# Mus musculus Rasgrf2 (Ras-specific guanine nucleotide-releasing factor 2) [P70392]

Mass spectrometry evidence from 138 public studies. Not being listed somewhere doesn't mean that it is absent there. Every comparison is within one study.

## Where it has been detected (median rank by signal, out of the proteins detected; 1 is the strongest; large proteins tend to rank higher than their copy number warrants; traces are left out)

MIN6 cells | #680 of 8300 (1 study)
thalamus | #1300 of 8800 (1 study)
hypothalamus | #1400 of 6300 (5 studies, 760 to 2600)
frontal cortex | #1700 of 5400 (2 studies, 1200 to 2100)
cerebral cortex | #1800 of 5600 (12 studies, middle half 1400 to 2400)
primary neurons | #2300 of 9200 (1 study)
prefrontal cortex | #1900 of 5600 (4 studies, 790 to 2800)
olfactory bulb | #1800 of 5200 (2 studies, 1400 to 2300)
medial prefrontal cortex | #1300 of 2400 (1 study)
brainstem | #1800 of 5000 (2 studies, 1300 to 2300)
midbrain | #1800 of 5100 (1 study)
brain | #2000 of 5800 (35 studies, middle half 1500 to 2500)
subcutaneous adipose tissue | #2600 of 8700 (1 study)
striatum | #2200 of 6100 (6 studies, 1300 to 2800)
pancreatic islets | #2400 of 7000 (2 studies, 2300 to 2600)
cortex | #2000 of 4200 (1 study)
neural retina | #2500 of 6200 (2 studies, 2200 to 2800)
visceral adipose tissue | #3100 of 8700 (1 study)
ventral tegmental area | #1900 of 3200 (1 study)
hippocampus | #2300 of 4800 (27 studies, middle half 1800 to 3100)
retina | #2400 of 5300 (6 studies, 800 to 4700)
spinal cord | #2100 of 3500 (3 studies, 850 to 2200)
corpus callosum | #2500 of 5100 (2 studies, 2400 to 2500)
dentate gyrus | #2500 of 4700 (1 study)
dentate gyrus granule cell layer | #2200 of 3700 (1 study)
kidney | #3800 of 11000 (1 study)
nucleus accumbens | #2700 of 5400 (1 study)
cortico-hippocampal neurons | #2400 of 4000 (1 study)
forebrain | #3600 of 7600 (1 study)
lung | #3600 of 6600 (9 studies, middle half 2900 to 4000)
glomeruli | #4400 of 9700 (1 study)
cultured hippocampal neurons | #3000 of 4400 (1 study)
cortical neurons | #3500 of 6000 (3 studies, 1900 to 4000)
forebrain excitatory neurons | #3200 of 4700 (1 study)
brown adipose tissue | #4300 of 7900 (1 study)
hippocampal neurons | #4700 of 7300 (2 studies, 4200 to 5200)

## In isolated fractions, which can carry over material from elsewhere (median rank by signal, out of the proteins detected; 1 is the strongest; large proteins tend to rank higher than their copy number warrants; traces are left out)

cerebral cortex, synaptosomes | #640 of 8100 (1 study)
cerebral cortex, cytosol | #930 of 8200 (1 study)
brain, membranes | #830 of 4300 (2 studies, 590 to 1100)
cerebral cortex, synaptoneurosomes | #1300 of 8600 (1 study)
spinal cord, insoluble fraction | #860 of 3800 (1 study)
cortical neuron neurites, neurites | #950 of 4500 (1 study)
hippocampus, synaptosomes | #1400 of 8100 (1 study)
hippocampus, cytosol | #1600 of 7800 (1 study)

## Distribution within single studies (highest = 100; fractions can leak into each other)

brain 100, kidney 15, liver 13
brain 100, liver 32, kidney 26
brain 100, lung 52, subcutaneous white adipose tissue 31, gonadal adipose tissue 29, down to stomach 20
dorsal spinal cord 100, dorsal root ganglion 6, sciatic nerve 5
frontal cortex 100, tectum 81, olfactory bulb 74, striatum 71, down to cerebellum 7

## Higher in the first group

spared nerve injury vs sham, 7 days after surgery [L3-5 dorsal root ganglia of 4-week-old male mice]: 1.6x (n=6)
spared nerve injury vs sham, 7 days after surgery [L3-5 dorsal root ganglia of 12-week-old female mice]: 1.7x (n=6)
spared nerve injury vs sham, 7 days after surgery [L3-5 dorsal root ganglia of 12-week-old male mice]: 1.7x (n=6)
spared nerve injury vs sham, 10 days after surgery [L3-5 dorsal root ganglia of 4-week-old male mice]: 1.8x (n=6); this study has 4 more such comparisons
spared nerve injury vs sham surgery, 14 days after [sciatic nerve of 4-week-old female mice]: 2.6x (n=5)
spared nerve injury vs sham surgery, 14 days after [sciatic nerve of 4-week-old male mice]: 2x (n=6)
high-fat diet in low responders vs control diet [subcutaneous white adipose tissue of adult male C57BL/6 mice]: 2.3x (n=5)

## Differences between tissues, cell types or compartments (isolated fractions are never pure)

isolated brain endothelial cells vs full brain tissue [Mus musculus]: 15x lower (n=4)
cerebellum vs hippocampus, males [Mus musculus synaptic membranes]: 2.2x higher (n=4)
cerebellum vs frontal cortex [Mus musculus]: 12x lower (n=8)
dorsal spinal cord vs dorsal root ganglia [Mus musculus]: 16x higher (n=6)
hippocampus vs cerebral cortex [Mus musculus]: 1.7x lower (n=16)
kidney vs brain [Mus musculus]: 6.9x lower (n=2)
kidney vs brain [Mus musculus]: 3.9x lower (n=2)
liver vs brain [Mus musculus]: 7.7x lower (n=2)
liver vs brain [Mus musculus]: 3.2x lower (n=2)
outer nuclear layer vs photoreceptor segments, in control mice [Mus musculus]: 2x lower (n=6)

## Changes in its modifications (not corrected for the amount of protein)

S484 phosphorylation (P70392): TrkC D240A;D242A knock-in vs wild type [cortex of 4-6 week-old mice]: 1.5x higher (n=4)
S745 phosphorylation (P70392): P301S (PS19) tauopathy model vs wild type [brain (anterior left hemisphere) of mice]: 1.7x higher (n=4)
S801 phosphorylation (P70392): 32 °C vs 37 °C, both in 350 mOsm/l medium [quiescent primary lung fibroblasts from mice, grown to confluence in culture]: 2.4x higher (n=2)
S805 phosphorylation (P70392): 32 °C vs 37 °C, both in 350 mOsm/l medium [quiescent primary lung fibroblasts from mice, grown to confluence in culture]: 1.9x higher (n=2)